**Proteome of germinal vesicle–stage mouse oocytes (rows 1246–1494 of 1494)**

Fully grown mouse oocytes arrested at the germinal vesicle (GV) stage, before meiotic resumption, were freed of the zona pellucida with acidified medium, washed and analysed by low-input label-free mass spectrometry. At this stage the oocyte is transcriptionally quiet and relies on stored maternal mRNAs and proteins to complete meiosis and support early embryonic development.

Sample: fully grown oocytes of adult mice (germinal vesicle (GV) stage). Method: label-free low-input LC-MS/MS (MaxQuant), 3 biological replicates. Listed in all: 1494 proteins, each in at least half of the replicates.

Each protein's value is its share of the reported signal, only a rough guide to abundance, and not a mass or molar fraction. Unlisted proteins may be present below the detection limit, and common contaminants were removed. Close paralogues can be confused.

Farsb (Phenylalanyl-tRNA synthetase beta subunit): 13 ppm, found in 2 of 3; Kctd3 (BTB/POZ domain-containing protein KCTD3): 13 ppm, found in 2 of 3; Cnot3 (MKIAA0691 protein): 13 ppm; Gfpt2 (Glutamine--fructose-6-phosphate transaminase (isomerizing)): 13 ppm; Dnpep (Aspartyl aminopeptidase): 13 ppm; Zwilch (Protein zwilch homolog): 13 ppm; Srsf2 (Serine/arginine-rich splicing factor 2): 13 ppm; Kdsr (Uncharacterized protein): 13 ppm; Rnf170 (E3 ubiquitin-protein ligase RNF170): 13 ppm, found in 2 of 3.
Atp5l (ATP synthase subunit): 13 ppm, found in 2 of 3; Ythdf2 (YTH domain-containing protein): 12 ppm, found in 2 of 3; Acadm (Medium-chain specific acyl-CoA dehydrogenase, mitochondrial): 12 ppm; Arhgef7 (Rho guanine nucleotide exchange factor 7): 12 ppm; Cd55b (Daf2 protein): 12 ppm, found in 2 of 3; Rala (Small monomeric GTPase): 12 ppm; Ift22 (Intraflagellar transport protein 22 homolog): 12 ppm; Vdac1 (Voltage-dependent anion-selective channel protein 1): 12 ppm; Aldh5a1 (Succinate-semialdehyde dehydrogenase): 12 ppm.
Vti1a (Vesicle transport through interaction with t-SNAREs homolog 1A): 12 ppm; Stambp (MKIAA4198 protein): 12 ppm; Prkd3 (Protein kinase C): 12 ppm; Zfyve21 (Zinc finger FYVE domain-containing protein 21): 12 ppm; Spast (Spastin): 12 ppm, found in 2 of 3; Nup133 (Nucleoporin_C domain-containing protein): 12 ppm; Atic (AICAR transformylase/inosine monophosphate cyclohydrolase): 12 ppm; Thnsl1 (Threonine synthase-like 1 (Bacterial)): 12 ppm, found in 2 of 3; Nolc1 (Nucleolar and coiled-body phosphoprotein 1): 12 ppm.
Apool (MICOS complex subunit): 12 ppm, found in 2 of 3; Ssbp1 (Single-stranded DNA-binding protein, mitochondrial): 12 ppm; Stmn2 (Stathmin): 11 ppm, found in 2 of 3; Ptma (Uncharacterized protein): 11 ppm, found in 2 of 3; Srprb (Signal recognition particle receptor subunit beta): 11 ppm, found in 2 of 3; Dlgap5 (Uncharacterized protein): 11 ppm; Spcs2 (Microsomal signal peptidase 25 kDa subunit): 11 ppm, found in 2 of 3; Tln2 (Talin-2): 11 ppm; Ap3d1 (AP-3 complex subunit delta): 11 ppm.
Tenm4 (ODZ4): 11 ppm, found in 2 of 3; Exoc1 (Exocyst complex component 1): 11 ppm; Ap3b1 (Uncharacterized protein): 11 ppm; Alg13 (Putative bifunctional UDP-N-acetylglucosamine transferase and deubiquitinase ALG13): 11 ppm, found in 2 of 3; Racgap1 (Rac GTPase-activating protein 1): 11 ppm; Tcea1 (Uncharacterized protein): 11 ppm; Psmb3 (Proteasome subunit beta): 11 ppm, found in 2 of 3; Ciao1 (Probable cytosolic iron-sulfur protein assembly protein CIAO1): 11 ppm, found in 2 of 3; Slc12a7 (Solute carrier family 12, member 7): 11 ppm.
Csad (Cysteine sulfinic acid decarboxylase): 11 ppm; Itga2 (VWFA domain-containing protein): 11 ppm, found in 2 of 3; Pdxp (Pdxp protein): 11 ppm, found in 2 of 3; Psmd14 (26S proteasome regulatory subunit RPN11): 11 ppm; Ilf3 (Interleukin enhancer-binding factor 3): 11 ppm; Eif3k (Eukaryotic translation initiation factor 3 subunit K): 11 ppm; Ppp4c (Serine/threonine-protein phosphatase): 11 ppm; Lancl2 (LanC-like protein 2): 11 ppm; Mcm2 (DNA replication licensing factor MCM2): 11 ppm.
Pex5 (Peroxisomal targeting signal 1 receptor): 11 ppm, found in 2 of 3; Eftud2 (116 kDa U5 small nuclear ribonucleoprotein component): 10 ppm; Vamp2 (Synaptobrevin-2): 10 ppm, found in 2 of 3; Wnk1 (Non-specific serine/threonine protein kinase): 10 ppm, found in 2 of 3; Snrpn (Small nuclear ribonucleoprotein-associated protein): 10 ppm, found in 2 of 3; Sirt5 (NAD-dependent protein deacylase sirtuin-5, mitochondrial): 10 ppm; Rnf14 (RBR-type E3 ubiquitin transferase): 10 ppm, found in 2 of 3; Prodh (Proline dehydrogenase): 10 ppm; Slc25a1 (Tricarboxylate transport protein, mitochondrial): 9.9 ppm, found in 2 of 3.
Pigk (GPI-anchor transamidase): 9.9 ppm, found in 2 of 3; Dkc1 (H/ACA ribonucleoprotein complex subunit DKC1): 9.9 ppm, found in 2 of 3; Srrm2 (Serine/arginine repetitive matrix protein 2): 9.9 ppm; Bub1b (Budding uninhibited by benzimidazoles 1 homolog, beta (S. cerevisiae)): 9.8 ppm, found in 2 of 3; Tbc1d1 (PID domain-containing protein): 9.7 ppm; Prrc2c (Protein PRRC2C): 9.7 ppm, found in 2 of 3; Preb (Prolactin regulatory element-binding protein): 9.6 ppm; Tubg1 (Tubulin gamma chain): 9.6 ppm; Ndufa7 (Complex I-B14.5a): 9.6 ppm, found in 2 of 3.
Faah (Fatty acid amide hydrolase): 9.6 ppm, found in 2 of 3; Ankrd27 (VPS9-ankyrin-repeat protein): 9.5 ppm, found in 2 of 3; Aktip (AKT-interacting protein): 9.4 ppm; Kras (Kras protein): 9.4 ppm, found in 2 of 3; Rrm1 (Ribonucleoside-diphosphate reductase): 9.4 ppm; Nsdhl (NAD(P) dependent steroid dehydrogenase-like): 9.3 ppm; Lactb (Lactamase, beta): 9.3 ppm, found in 2 of 3; Emc8 (MPN domain-containing protein): 9.3 ppm, found in 2 of 3; Mapk8 (Mitogen-activated protein kinase): 9.2 ppm, found in 2 of 3.
Becn1 (Beclin-1): 9.2 ppm, found in 2 of 3; Mob4 (MOB-like protein phocein): 9 ppm, found in 2 of 3; Guk1 (Guanylate kinase): 9 ppm; Srp68 (Signal recognition particle subunit SRP68): 8.9 ppm; Gak (Uncharacterized protein): 8.8 ppm; Aplp2 (Amyloid-like protein 2): 8.8 ppm; Coro7 (Coronin): 8.7 ppm; Eps15l1 (Epidermal growth factor receptor substrate 15-like 1): 8.7 ppm, found in 2 of 3; Slc9a3r1 (Na(+)/H(+) exchange regulatory cofactor NHE-RF): 8.7 ppm, found in 2 of 3.
Lmna (Prelamin-A/C): 8.6 ppm, found in 2 of 3; Snap23 (Synaptosomal-associated protein): 8.6 ppm, found in 2 of 3; Gpx3 (Glutathione peroxidase): 8.6 ppm; Hid1 (Uncharacterized protein): 8.6 ppm, found in 2 of 3; Ap3s1 (Adaptor-related protein complex 3, sigma 1 subunit): 8.5 ppm, found in 2 of 3; Glod4 (Glyoxalase domain-containing protein 4): 8.4 ppm, found in 2 of 3; Plxnb2 (Plexin B2): 8.3 ppm, found in 2 of 3; Sec23ip (Sec23ip protein): 8.3 ppm, found in 2 of 3; Ythdf1 (YTH domain-containing family protein 1): 8.3 ppm, found in 2 of 3.
Blmh (Bleomycin hydrolase): 8.2 ppm, found in 2 of 3; Trappc3 (Trafficking protein particle complex subunit): 8.2 ppm, found in 2 of 3; Pitpna (Uncharacterized protein): 8.2 ppm; Vps33b (Uncharacterized protein): 8.1 ppm, found in 2 of 3; Kcmf1 (RING-type E3 ubiquitin transferase): 8.1 ppm, found in 2 of 3; Itpa (Inosine triphosphate pyrophosphatase): 8 ppm, found in 2 of 3; Csnk2a2 (Protein kinase domain-containing protein): 8 ppm; Gmds (GDP-mannose 4,6 dehydratase): 8 ppm, found in 2 of 3; Gm9774 (Predicted pseudogene 9774): 7.9 ppm, found in 2 of 3.
Ppp6r1 (SAPS domain family, member 1): 7.9 ppm, found in 2 of 3; Mia2 (Melanoma inhibitory activity protein 2): 7.8 ppm; Akr1cl (Aldo-keto reductase family 1, member C-like): 7.8 ppm, found in 2 of 3; Kars (Lysine--tRNA ligase): 7.8 ppm, found in 2 of 3; Cox6b2 (Cytochrome c oxidase subunit): 7.8 ppm, found in 2 of 3; Elac2 (ElaC homolog protein 2): 7.7 ppm; Nckap1 (Nckap1 protein): 7.6 ppm; Rab18 (Ras-related protein Rab-18): 7.6 ppm, found in 2 of 3; Hook3 (Hook homolog 3 (Drosophila)): 7.6 ppm.
Ldha (L-lactate dehydrogenase): 7.6 ppm, found in 2 of 3; Sec63 (Sec63 protein): 7.5 ppm, found in 2 of 3; Tom1l2 (TOM1-like protein 2): 7.4 ppm, found in 2 of 3; Entpd1 (Uncharacterized protein): 7.4 ppm, found in 2 of 3; Bzw1 (Basic leucine zipper and W2 domain-containing protein 1): 7.4 ppm, found in 2 of 3; Dtymk (dTMP kinase): 7.3 ppm, found in 2 of 3; Zfp57 (Zinc finger protein 57): 7.3 ppm, found in 2 of 3; Acat3 (Acetyl-Coenzyme A acetyltransferase 3): 7.3 ppm, found in 2 of 3; Oxct1 (Succinyl-CoA:3-ketoacid-coenzyme A transferase): 7.3 ppm, found in 2 of 3.
ARHGAP1 (ARHGAP1): 7.3 ppm, found in 2 of 3; Pfkl (PFK domain-containing protein): 7.2 ppm, found in 2 of 3; Smarca2 (Probable global transcription activator SNF2L2): 7.2 ppm, found in 2 of 3; Agps (Alkylglycerone-phosphate synthase): 7.1 ppm, found in 2 of 3; Hsd17b7 (3-keto-steroid reductase): 7.1 ppm, found in 2 of 3; Kif13b (Kinesin family member 13B): 7 ppm; Sorbs1 (Sorbin and SH3 domain-containing protein 1): 7 ppm; Tbc1d10a (TBC1 domain family, member 10a): 7 ppm, found in 2 of 3; Lmnb1 (IF rod domain-containing protein): 7 ppm, found in 2 of 3.
Cyfip1 (Cytoplasmic FMR1-interacting protein): 7 ppm; Snx18 (Sorting nexin): 7 ppm, found in 2 of 3; Cd2ap (CD2-associated protein): 6.9 ppm, found in 2 of 3; Elavl1 (ELAV-like protein): 6.9 ppm, found in 2 of 3; Cul2 (MKIAA4106 protein): 6.9 ppm, found in 2 of 3; Prkaa1 (Acetyl-CoA carboxylase kinase): 6.8 ppm; Rabgap1 (RAB GTPase activating protein 1): 6.8 ppm, found in 2 of 3; Ppp2r2d (Serine/threonine-protein phosphatase 2A 55 kDa regulatory subunit B): 6.8 ppm, found in 2 of 3; Amdhd2 (Amidohydrolase domain-containing protein 2): 6.7 ppm, found in 2 of 3.
Mospd1 (Motile sperm domain-containing protein 1): 6.7 ppm, found in 2 of 3; Cbx1 (Cbx1 protein): 6.5 ppm, found in 2 of 3; Q9DCJ6 (HpcH_HpaI domain-containing protein): 6.4 ppm, found in 2 of 3; Dpp3 (Dipeptidyl peptidase 3): 6.4 ppm; Atp11c (Phospholipid-transporting ATPase): 6.4 ppm, found in 2 of 3; Oas1h (2,5-oligoadenylate synthetase-like 6): 6.4 ppm, found in 2 of 3; Trappc8 (Trafficking protein particle complex 8): 6.4 ppm; Ppp6c (Serine/threonine-protein phosphatase): 6.3 ppm, found in 2 of 3; FBPase (Fructose-1,6-bisphosphatase): 6.3 ppm, found in 2 of 3.
Ccs (Copper chaperone for superoxide dismutase): 6.3 ppm, found in 2 of 3; Rae1 (Rae1 protein homolog): 6.3 ppm, found in 2 of 3; Eif2b1 (Translation initiation factor eIF-2B subunit alpha): 6.2 ppm; Atp5j2 (ATP synthase membrane subunit f): 6.1 ppm; Ncln (Nicalin): 6.1 ppm, found in 2 of 3; Ist1 (IST1 homolog): 6.1 ppm, found in 2 of 3; Nae1 (NEDD8-activating enzyme E1 regulatory subunit): 6.1 ppm, found in 2 of 3; Cutc (Copper homeostasis protein cutC homolog): 6.1 ppm, found in 2 of 3; Marf1 (Meiosis regulator and mRNA stability factor 1): 6.1 ppm.
Psme3ip1 (PSME3-interacting protein): 6 ppm, found in 2 of 3; Sar1a (GTP-binding protein SAR1a): 6 ppm; M6pr (Uncharacterized protein): 5.9 ppm, found in 2 of 3; Dpy30 (Dosage compensation-related protein DPY30): 5.9 ppm, found in 2 of 3; Nup214 (Nup214 protein): 5.9 ppm, found in 2 of 3; Mat2b (Methionine adenosyltransferase 2 subunit beta): 5.8 ppm, found in 2 of 3; Phex (PHEX): 5.8 ppm, found in 2 of 3; Cdh1 (Cdh1 protein): 5.7 ppm, found in 2 of 3; Cpsf3 (Uncharacterized protein): 5.7 ppm, found in 2 of 3.
Smpdl3b (Acid sphingomyelinase-like phosphodiesterase): 5.7 ppm, found in 2 of 3; Nup43 (WD_REPEATS_REGION domain-containing protein): 5.7 ppm; Mtpn (Myotrophin): 5.6 ppm, found in 2 of 3; Cnot2 (Cnot2 protein): 5.6 ppm; Fbp2 (Fructose-bisphosphatase): 5.5 ppm, found in 2 of 3; Vipas39 (Spermatogenesis-defective protein 39 homolog): 5.5 ppm, found in 2 of 3; Capn1 (Calcium-activated neutral proteinase 1): 5.5 ppm, found in 2 of 3; Entpd2 (Ectonucleoside triphosphate diphosphohydrolase 2): 5.4 ppm; Bspry (B-box and SPRY domain containing): 5.4 ppm, found in 2 of 3.
Tbcc (Tubulin-folding cofactor C): 5.4 ppm, found in 2 of 3; Tpr (Nucleoprotein TPR): 5.4 ppm, found in 2 of 3; Shcbp1 (SHC SH2 domain-binding protein 1): 5.4 ppm, found in 2 of 3; Mark2 (Serine/threonine-protein kinase MARK2): 5.4 ppm, found in 2 of 3; Abce1 (Abce1 protein): 5.3 ppm, found in 2 of 3; Oxr1 (Oxidation resistance protein 1): 5.2 ppm, found in 2 of 3; Ppfibp2 (Liprin-beta-2): 5.1 ppm; Fam98a (Uncharacterized protein): 5.1 ppm, found in 2 of 3; Nbas (Nbas protein): 5 ppm, found in 2 of 3.
Naprt (Nicotinate phosphoribosyltransferase): 5 ppm; Rabggta (Geranylgeranyl transferase type II subunit alpha): 4.9 ppm, found in 2 of 3; Fars2 (Phenylalanyl-tRNA synthetase): 4.8 ppm, found in 2 of 3; Usp8 (Ubiquitin carboxyl-terminal hydrolase): 4.8 ppm, found in 2 of 3; Sgta (Uncharacterized protein): 4.8 ppm, found in 2 of 3; Phgdh (D-3-phosphoglycerate dehydrogenase): 4.8 ppm, found in 2 of 3; Taf7 (TAFII55_N domain-containing protein): 4.6 ppm, found in 2 of 3; Rnh1 (Ribonuclease inhibitor): 4.6 ppm, found in 2 of 3; U2af2 (U2 snRNP auxiliary factor large subunit): 4.5 ppm, found in 2 of 3.
Pfas (Uncharacterized protein): 4.5 ppm, found in 2 of 3; Zpr1 (Zinc finger protein ZPR1): 4.4 ppm, found in 2 of 3; Glg1 (Golgi apparatus protein 1): 4.4 ppm; Ttll5 (Tubulin polyglutamylase TTLL5): 4.4 ppm, found in 2 of 3; Cd2bp2 (GYF domain-containing protein): 4.3 ppm, found in 2 of 3; Rnf34 (E3 ubiquitin-protein ligase RNF34): 4.3 ppm, found in 2 of 3; Stxbp6 (Syntaxin-binding protein 6): 4.3 ppm, found in 2 of 3; Mtmr9 (Myotubularin phosphatase domain-containing protein): 4.1 ppm, found in 2 of 3; Abcb4 (Phosphatidylcholine translocator ABCB4): 4 ppm, found in 2 of 3.
Mpst (3-mercaptopyruvate sulfurtransferase): 4 ppm, found in 2 of 3; Gnl1 (Gnal1 protein): 3.9 ppm; Trappc13 (Trafficking protein particle complex subunit 13): 3.9 ppm, found in 2 of 3; Lrch4 (Leucine-rich repeat and calponin homology domain-containing protein 4): 3.8 ppm, found in 2 of 3; Ndufs5 (Complex I-15 kDa): 3.7 ppm, found in 2 of 3; Myo1e (Myosin motor domain-containing protein): 3.7 ppm, found in 2 of 3; Tln1 (Uncharacterized protein): 3.7 ppm, found in 2 of 3; Tmx1 (Thioredoxin-related transmembrane protein 1): 3.7 ppm, found in 2 of 3; Fasn (3-hydroxyacyl-[acyl-carrier-protein] dehydratase): 3.6 ppm, found in 2 of 3.
Birc6 (Baculoviral IAP repeat-containing protein 6): 3.6 ppm, found in 2 of 3; Hagh (Hydroxyacylglutathione hydrolase, mitochondrial): 3.5 ppm, found in 2 of 3; Rmdn1 (Regulator of microtubule dynamics protein 1): 3.5 ppm, found in 2 of 3; Gfus (GDP-4-keto-6-deoxy-D-mannose-3,5-epimerase-4-reductase): 3.5 ppm, found in 2 of 3; Tsnax (Uncharacterized protein): 3.5 ppm, found in 2 of 3; E9PVN6 (Cytochrome c oxidase assembly protein COX16 homolog, mitochondrial): 3.4 ppm, found in 2 of 3; Atad3a (ATPase family, AAA domain-containing 3A): 3.4 ppm, found in 2 of 3; Pmpca (Alpha-MPP): 3.4 ppm, found in 2 of 3; Mlycd (Mlycd protein): 3.4 ppm, found in 2 of 3.
Pccb (Propionyl-CoA carboxylase beta chain, mitochondrial): 3.3 ppm, found in 2 of 3; Pramel26 (Predicted gene, OTTMUSG00000010328): 3.2 ppm, found in 2 of 3; Samhd1 (Deoxynucleoside triphosphate triphosphohydrolase SAMHD1): 3.2 ppm, found in 2 of 3; Gpcpd1 (Glycerophosphocholine phosphodiesterase GPCPD1): 3.2 ppm, found in 2 of 3; Col6a6 (Collagen alpha-6(VI) chain): 3.2 ppm, found in 2 of 3; Prpf8 (Uncharacterized protein): 3.2 ppm, found in 2 of 3; Dnajb1 (J domain-containing protein): 3.2 ppm, found in 2 of 3; Pnpla6 (Patatin-like phospholipase domain-containing protein 6): 3.2 ppm, found in 2 of 3; Tmem143 (Transmembrane protein 143): 3.1 ppm, found in 2 of 3.
Atp9a (Phospholipid-transporting ATPase): 3 ppm, found in 2 of 3; Acad10 (Uncharacterized protein): 3 ppm, found in 2 of 3; Trim32 (Uncharacterized protein): 3 ppm, found in 2 of 3; Slc44a1 (Choline transporter-like protein 1): 2.9 ppm, found in 2 of 3; Rab38 (RAB38, member of RAS oncogene family): 2.9 ppm, found in 2 of 3; Golga4 (Golgin subfamily A member 4): 2.8 ppm, found in 2 of 3; Calcoco1 (Calcium-binding and coiled-coil domain-containing protein 1): 2.7 ppm, found in 2 of 3; Clasp2 (Clasp2 protein): 2.7 ppm, found in 2 of 3; Espl1 (Separase): 2.7 ppm, found in 2 of 3.
Ahcyl1 (S-adenosylhomocysteine hydrolase-like protein 1): 2.7 ppm, found in 2 of 3; Acadvl (Uncharacterized protein): 2.6 ppm, found in 2 of 3; Armc8 (Armadillo repeat-containing protein 8): 2.5 ppm, found in 2 of 3; Lrrfip1 (Uncharacterized protein): 2.5 ppm, found in 2 of 3; Pdpr (Pyruvate dehydrogenase phosphatase regulatory subunit, mitochondrial): 1.9 ppm, found in 2 of 3; Ilkap (Integrin-linked kinase-associated serine/threonine phosphatase 2C): 1.5 ppm, found in 2 of 3.